Title: Serpina11, Serpin A11, Mus musculus

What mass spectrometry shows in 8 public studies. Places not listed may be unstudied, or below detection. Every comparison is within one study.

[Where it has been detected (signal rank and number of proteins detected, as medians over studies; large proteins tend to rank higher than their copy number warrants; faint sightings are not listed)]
blood plasma — rank 590 of 1600 (2 studies, 420 to 760)
liver — rank 3800 of 5500 (5 studies, 2000 to 6200)

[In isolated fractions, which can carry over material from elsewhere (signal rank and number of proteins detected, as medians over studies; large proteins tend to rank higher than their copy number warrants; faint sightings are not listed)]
reprogrammed hepatocytes, culture medium — rank 480 of 1700 (1 study)

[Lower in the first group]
caloric restriction vs control diet [blood plasma of UM-HET3 mice]: 2.6-fold (n=26)
CGI-58 ASO vs control ASO, both on CDAHFD [liver of mice fed a choline-deficient, L-amino acid-defined, high-fat diet]: 1.5-fold (n=6)